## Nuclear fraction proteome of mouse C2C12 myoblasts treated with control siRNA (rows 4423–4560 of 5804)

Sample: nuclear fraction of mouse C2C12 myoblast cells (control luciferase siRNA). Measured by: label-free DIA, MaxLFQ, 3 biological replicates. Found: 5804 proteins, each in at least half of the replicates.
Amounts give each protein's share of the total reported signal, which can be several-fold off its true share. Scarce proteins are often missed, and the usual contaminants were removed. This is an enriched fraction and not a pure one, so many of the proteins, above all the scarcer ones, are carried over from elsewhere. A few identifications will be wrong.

{"rank": 4423, "gene": "Mbtps1", "protein name": "Membrane-bound transcription factor site-1 protease", "amount (ppm)": 13}
{"rank": 4424, "gene": "Topors", "protein name": "E3 ubiquitin-protein ligase Topors", "amount (ppm)": 13}
{"rank": 4425, "gene": "Ufm1", "protein name": "Ubiquitin-fold modifier 1", "amount (ppm)": 13}
{"rank": 4426, "gene": "Prkci", "protein name": "Protein kinase C iota type", "amount (ppm)": 13}
{"rank": 4427, "gene": "Tor1aip2", "protein name": "Torsin-1A-interacting protein 2", "amount (ppm)": 13}
{"rank": 4428, "gene": "Mier2", "protein name": "Mesoderm induction early response protein 2", "amount (ppm)": 13}
{"rank": 4429, "gene": "Ifi211", "protein name": "Interferon-activable protein 211", "amount (ppm)": 13}
{"rank": 4430, "gene": "Pxdn", "protein name": "Peroxidasin homolog", "amount (ppm)": 13}
{"rank": 4431, "gene": "Man1c1", "protein name": "alpha-1,2-Mannosidase", "amount (ppm)": 13}
{"rank": 4432, "gene": "Rps6kb2", "protein name": "Ribosomal protein S6 kinase beta-2", "amount (ppm)": 13}
{"rank": 4433, "gene": "Ercc1", "protein name": "DNA excision repair protein ERCC-1", "amount (ppm)": 13}
{"rank": 4434, "gene": "Isoc1", "protein name": "Isochorismatase domain-containing protein 1", "amount (ppm)": 13}
{"rank": 4435, "gene": "Elac2", "protein name": "Zinc phosphodiesterase ELAC protein 2", "amount (ppm)": 13}
{"rank": 4436, "gene": "Rin1", "protein name": "Ras and Rab interactor 1", "amount (ppm)": 13}
{"rank": 4437, "gene": "Cox15", "protein name": "Heme A synthase COX15", "amount (ppm)": 13}
{"rank": 4438, "gene": "Tmem65", "protein name": "Transmembrane protein 65", "amount (ppm)": 13}
{"rank": 4439, "gene": "Rexo1", "protein name": "RNA exonuclease 1 homolog", "amount (ppm)": 13}
{"rank": 4440, "gene": "Pigt", "protein name": "GPI-anchor transamidase component PIGT", "amount (ppm)": 13}
{"rank": 4441, "gene": "Ccdc186", "protein name": "Coiled-coil domain-containing protein 186", "amount (ppm)": 13}
{"rank": 4442, "gene": "Mus81", "protein name": "Structure-specific endonuclease subunit MUS81", "amount (ppm)": 13}
{"rank": 4443, "gene": "Trim25", "protein name": "E3 ubiquitin/ISG15 ligase TRIM25", "amount (ppm)": 13}
{"rank": 4444, "gene": "Nfkb2", "protein name": "Nuclear factor NF-kappa-B p100 subunit", "amount (ppm)": 13}
{"rank": 4445, "gene": "Arfgef2", "protein name": "Brefeldin A-inhibited guanine nucleotide-exchange protein 2", "amount (ppm)": 13}
{"rank": 4446, "gene": "Pitpnb", "protein name": "Phosphatidylinositol transfer protein beta isoform", "amount (ppm)": 13}
{"rank": 4447, "gene": "Hgs", "protein name": "Hepatocyte growth factor-regulated tyrosine kinase substrate", "amount (ppm)": 13}
{"rank": 4448, "gene": "Trip10", "protein name": "Cdc42-interacting protein 4", "amount (ppm)": 13}
{"rank": 4449, "gene": "Snx27", "protein name": "Sorting nexin-27", "amount (ppm)": 13}
{"rank": 4450, "gene": "Heatr5b", "protein name": "HEAT repeat-containing protein 5B", "amount (ppm)": 13}
{"rank": 4451, "gene": "Dnajc16", "protein name": "DnaJ homolog subfamily C member 16", "amount (ppm)": 13}
{"rank": 4452, "gene": "Stx6", "protein name": "Syntaxin-6", "amount (ppm)": 13}
{"rank": 4453, "gene": "Zfp407", "protein name": "Zinc finger protein 407", "amount (ppm)": 13}
{"rank": 4454, "gene": "Lrrc49", "protein name": "Leucine-rich repeat-containing protein 49", "amount (ppm)": 13}
{"rank": 4455, "gene": "Slc38a7", "protein name": "Sodium-coupled neutral amino acid transporter 7", "amount (ppm)": 13}
{"rank": 4456, "gene": "Ice2", "protein name": "Little elongation complex subunit 2", "amount (ppm)": 13}
{"rank": 4457, "gene": "Snx15", "protein name": "Sorting nexin-15", "amount (ppm)": 13}
{"rank": 4458, "gene": "Nfkb1", "protein name": "Nuclear factor NF-kappa-B p105 subunit", "amount (ppm)": 13}
{"rank": 4459, "gene": "Col4a2", "protein name": "Collagen alpha-2(IV) chain", "amount (ppm)": 13}
{"rank": 4460, "gene": "Impdh1", "protein name": "Inosine-5'-monophosphate dehydrogenase 1", "amount (ppm)": 13}
{"rank": 4461, "gene": "Llgl1", "protein name": "Lethal(2) giant larvae protein homolog 1", "amount (ppm)": 13}
{"rank": 4462, "gene": "Gcat", "protein name": "2-amino-3-ketobutyrate coenzyme A ligase, mitochondrial", "amount (ppm)": 13}
{"rank": 4463, "gene": "Ube2o", "protein name": "(E3-independent) E2 ubiquitin-conjugating enzyme UBE2O", "amount (ppm)": 13}
{"rank": 4464, "gene": "Serinc3", "protein name": "Serine incorporator 3", "amount (ppm)": 13}
{"rank": 4465, "gene": "Mia3", "protein name": "Transport and Golgi organization protein 1 homolog", "amount (ppm)": 13}
{"rank": 4466, "gene": "Ppp6r3", "protein name": "Serine/threonine-protein phosphatase 6 regulatory subunit 3", "amount (ppm)": 13}
{"rank": 4467, "gene": "Gmppb", "protein name": "Mannose-1-phosphate guanylyltransferase catalytic subunit beta", "amount (ppm)": 13}
{"rank": 4468, "gene": "Plekhg5", "protein name": "Pleckstrin homology domain-containing family G member 5", "amount (ppm)": 13}
{"rank": 4469, "gene": "Edil3", "protein name": "EGF-like repeat and discoidin I-like domain-containing protein 3", "amount (ppm)": 13}
{"rank": 4470, "gene": "Fastkd2", "protein name": "FAST kinase domain-containing protein 2, mitochondrial", "amount (ppm)": 13}
{"rank": 4471, "gene": "Mnat1", "protein name": "CDK-activating kinase assembly factor MAT1", "amount (ppm)": 13}
{"rank": 4472, "gene": "Eral1", "protein name": "GTPase Era, mitochondrial", "amount (ppm)": 13}
{"rank": 4473, "gene": "Chic2", "protein name": "Cysteine-rich hydrophobic domain-containing protein 2", "amount (ppm)": 13}
{"rank": 4474, "gene": "Raph1", "protein name": "Ras association (RalGDS/AF-6) and pleckstrin homology domains 1", "amount (ppm)": 13}
{"rank": 4475, "gene": "Tnnt2", "protein name": "Troponin T, cardiac muscle", "amount (ppm)": 13}
{"rank": 4476, "gene": "Trmt6", "protein name": "tRNA (adenine(58)-N(1))-methyltransferase non-catalytic subunit TRM6", "amount (ppm)": 13}
{"rank": 4477, "gene": "Abhd6", "protein name": "Monoacylglycerol lipase ABHD6", "amount (ppm)": 13}
{"rank": 4478, "gene": "Ubxn7", "protein name": "UBX domain-containing protein 7", "amount (ppm)": 13}
{"rank": 4479, "gene": "Iqsec1", "protein name": "IQ motif and SEC7 domain-containing protein 1", "amount (ppm)": 13}
{"rank": 4480, "gene": "Otud6b", "protein name": "Deubiquitinase OTUD6B", "amount (ppm)": 13}
{"rank": 4481, "gene": "Fhod3", "protein name": "FH1/FH2 domain-containing protein 3", "amount (ppm)": 13}
{"rank": 4482, "gene": "Ndufaf4", "protein name": "NADH dehydrogenase [ubiquinone] 1 alpha subcomplex assembly factor 4", "amount (ppm)": 13}
{"rank": 4483, "gene": "Exoc2", "protein name": "Exocyst complex component 2", "amount (ppm)": 13}
{"rank": 4484, "gene": "Spag5", "protein name": "Sperm-associated antigen 5", "amount (ppm)": 13}
{"rank": 4485, "gene": "Tacc2", "protein name": "Transforming acidic coiled-coil-containing protein 2", "amount (ppm)": 13}
{"rank": 4486, "gene": "Ngef", "protein name": "Ephexin-1", "amount (ppm)": 13}
{"rank": 4487, "gene": "Dnajb2", "protein name": "DnaJ homolog subfamily B member 2", "amount (ppm)": 13}
{"rank": 4488, "gene": "Traf2", "protein name": "TNF receptor-associated factor 2", "amount (ppm)": 13}
{"rank": 4489, "gene": "Dlg3", "protein name": "Disks large homolog 3", "amount (ppm)": 13}
{"rank": 4490, "gene": "Swap70", "protein name": "Switch-associated protein 70", "amount (ppm)": 13}
{"rank": 4491, "gene": "Akr7a2", "protein name": "Aflatoxin B1 aldehyde reductase member 2", "amount (ppm)": 13}
{"rank": 4492, "gene": "Plekha2", "protein name": "Pleckstrin homology domain-containing family A member 2", "amount (ppm)": 13}
{"rank": 4493, "gene": "Ptges2", "protein name": "Prostaglandin E synthase 2", "amount (ppm)": 13}
{"rank": 4494, "gene": "Tut7", "protein name": "Terminal uridylyltransferase 7", "amount (ppm)": 13}
{"rank": 4495, "gene": "Limd2", "protein name": "LIM domain-containing protein 2", "amount (ppm)": 13}
{"rank": 4496, "gene": "Cryz", "protein name": "Quinone oxidoreductase", "amount (ppm)": 13}
{"rank": 4497, "gene": "Zmat1", "protein name": "Zinc finger matrin-type protein 1", "amount (ppm)": 13}
{"rank": 4498, "gene": "Rabgap1", "protein name": "Rab GTPase-activating protein 1", "amount (ppm)": 13}
{"rank": 4499, "gene": "Ndrg1", "protein name": "Protein NDRG1", "amount (ppm)": 13}
{"rank": 4500, "gene": "Rab3gap1", "protein name": "Rab3 GTPase-activating protein catalytic subunit", "amount (ppm)": 13}
{"rank": 4501, "gene": "Casp6", "protein name": "Caspase-6", "amount (ppm)": 13}
{"rank": 4502, "gene": "Haus5", "protein name": "HAUS augmin-like complex subunit 5", "amount (ppm)": 13}
{"rank": 4503, "gene": "Chpf", "protein name": "Chondroitin sulfate synthase 2", "amount (ppm)": 13}
{"rank": 4504, "gene": "Cnpy2", "protein name": "Protein canopy homolog 2", "amount (ppm)": 13}
{"rank": 4505, "gene": "Smn1", "protein name": "Survival motor neuron protein", "amount (ppm)": 13}
{"rank": 4506, "gene": "Ppm1a", "protein name": "Protein phosphatase 1A", "amount (ppm)": 13}
{"rank": 4507, "gene": "Cpeb4", "protein name": "Cytoplasmic polyadenylation element-binding protein 4", "amount (ppm)": 13}
{"rank": 4508, "gene": "Smad3", "protein name": "Mothers against decapentaplegic homolog 3", "amount (ppm)": 13}
{"rank": 4509, "gene": "Oga", "protein name": "Protein O-GlcNAcase", "amount (ppm)": 13}
{"rank": 4510, "gene": "Vps13c", "protein name": "Intermembrane lipid transfer protein VPS13C", "amount (ppm)": 13}
{"rank": 4511, "gene": "Exoc7", "protein name": "Exocyst complex component 7", "amount (ppm)": 13}
{"rank": 4512, "gene": "Arhgap31", "protein name": "Rho GTPase-activating protein 31", "amount (ppm)": 13}
{"rank": 4513, "gene": "Tbcb", "protein name": "Tubulin-folding cofactor B", "amount (ppm)": 13}
{"rank": 4514, "gene": "Faap100", "protein name": "Fanconi anemia core complex-associated protein 100", "amount (ppm)": 13}
{"rank": 4515, "gene": "Igbp1", "protein name": "Immunoglobulin-binding protein 1", "amount (ppm)": 13}
{"rank": 4516, "gene": "Znf354c", "protein name": "Zinc finger protein 354C", "amount (ppm)": 13}
{"rank": 4517, "gene": "Fstl1", "protein name": "Follistatin-related protein 1", "amount (ppm)": 13}
{"rank": 4518, "gene": "Ubr2", "protein name": "E3 ubiquitin-protein ligase UBR2", "amount (ppm)": 13}
{"rank": 4519, "gene": "Vwa8", "protein name": "von Willebrand factor A domain-containing protein 8", "amount (ppm)": 13}
{"rank": 4520, "gene": "Gcc2", "protein name": "GRIP and coiled-coil domain-containing protein 2", "amount (ppm)": 13}
{"rank": 4521, "gene": "Sh3glb2", "protein name": "Endophilin-B2", "amount (ppm)": 13}
{"rank": 4522, "gene": "Timeless", "protein name": "Protein timeless homolog", "amount (ppm)": 13}
{"rank": 4523, "gene": "Znf653", "protein name": "Zinc finger protein 653", "amount (ppm)": 13}
{"rank": 4524, "gene": "Zdhhc5", "protein name": "Palmitoyltransferase ZDHHC5", "amount (ppm)": 13}
{"rank": 4525, "gene": "Tbc1d17", "protein name": "TBC1 domain family member 17", "amount (ppm)": 13}
{"rank": 4526, "gene": "Smad5", "protein name": "Mothers against decapentaplegic homolog 5", "amount (ppm)": 13}
{"rank": 4527, "gene": "Mrps35", "protein name": "Small ribosomal subunit protein mS35", "amount (ppm)": 13}
{"rank": 4528, "gene": "Cycs", "protein name": "Cytochrome c, somatic", "amount (ppm)": 13}
{"rank": 4529, "gene": "Afg2b", "protein name": "ATPase family gene 2 protein homolog B", "amount (ppm)": 13}
{"rank": 4530, "gene": "Gsr", "protein name": "Glutathione reductase, mitochondrial", "amount (ppm)": 13}
{"rank": 4531, "gene": "Tdrkh", "protein name": "Tudor and KH domain-containing protein", "amount (ppm)": 12}
{"rank": 4532, "gene": "Dhrs7", "protein name": "Dehydrogenase/reductase SDR family member 7", "amount (ppm)": 12}
{"rank": 4533, "gene": "rp9", "protein name": "Retinitis pigmentosa 9 protein homolog", "amount (ppm)": 12}
{"rank": 4534, "gene": "Ethe1", "protein name": "Persulfide dioxygenase ETHE1, mitochondrial", "amount (ppm)": 12}
{"rank": 4535, "gene": "Oxr1", "protein name": "Oxidation resistance protein 1", "amount (ppm)": 12}
{"rank": 4536, "gene": "Etfdh", "protein name": "Electron transfer flavoprotein-ubiquinone oxidoreductase, mitochondrial", "amount (ppm)": 12}
{"rank": 4537, "gene": "Vac14", "protein name": "Protein VAC14 homolog", "amount (ppm)": 12}
{"rank": 4538, "gene": "Praf2", "protein name": "PRA1 family protein 2", "amount (ppm)": 12}
{"rank": 4539, "gene": "Manf", "protein name": "Mesencephalic astrocyte-derived neurotrophic factor", "amount (ppm)": 12}
{"rank": 4540, "gene": "Pop7", "protein name": "Ribonuclease P protein subunit p20", "amount (ppm)": 12}
{"rank": 4541, "gene": "Helz", "protein name": "Probable helicase with zinc finger domain", "amount (ppm)": 12}
{"rank": 4542, "gene": "Cant1", "protein name": "Soluble calcium-activated nucleotidase 1", "amount (ppm)": 12}
{"rank": 4543, "gene": "Pias4", "protein name": "E3 SUMO-protein ligase PIAS4", "amount (ppm)": 12}
{"rank": 4544, "gene": "Tgfb1i1", "protein name": "Transforming growth factor beta-1-induced transcript 1 protein", "amount (ppm)": 12}
{"rank": 4545, "gene": "Fkbp15", "protein name": "FK506-binding protein 15", "amount (ppm)": 12}
{"rank": 4546, "gene": "Coro6", "protein name": "Coronin-6", "amount (ppm)": 12}
{"rank": 4547, "gene": "Pik3c3", "protein name": "Phosphatidylinositol 3-kinase catalytic subunit type 3", "amount (ppm)": 12}
{"rank": 4548, "gene": "Epb41l5", "protein name": "Band 4.1-like protein 5", "amount (ppm)": 12}
{"rank": 4549, "gene": "FRRS1", "protein name": "Ferric-chelate reductase 1", "amount (ppm)": 12}
{"rank": 4550, "gene": "Araf", "protein name": "Serine/threonine-protein kinase A-Raf", "amount (ppm)": 12}
{"rank": 4551, "gene": "Elp3", "protein name": "Elongator complex protein 3", "amount (ppm)": 12}
{"rank": 4552, "gene": "Ccz1", "protein name": "Vacuolar fusion protein CCZ1 homolog", "amount (ppm)": 12}
{"rank": 4553, "gene": "Cda", "protein name": "Cytidine deaminase", "amount (ppm)": 12}
{"rank": 4554, "gene": "Aarsd1", "protein name": "Alanyl-tRNA editing protein Aarsd1", "amount (ppm)": 12}
{"rank": 4555, "gene": "Sbno1", "protein name": "Protein strawberry notch homolog 1", "amount (ppm)": 12}
{"rank": 4556, "gene": "Ptprg", "protein name": "Receptor-type tyrosine-protein phosphatase gamma", "amount (ppm)": 12}
{"rank": 4557, "gene": "Sfr1", "protein name": "Swi5-dependent recombination DNA repair protein 1 homolog", "amount (ppm)": 12}
{"rank": 4558, "gene": "Lancl2", "protein name": "LanC-like protein 2", "amount (ppm)": 12}
{"rank": 4559, "gene": "Ackr3", "protein name": "Atypical chemokine receptor 3", "amount (ppm)": 12}
{"rank": 4560, "gene": "Tmtc4", "protein name": "Protein O-mannosyl-transferase TMTC4", "amount (ppm)": 12}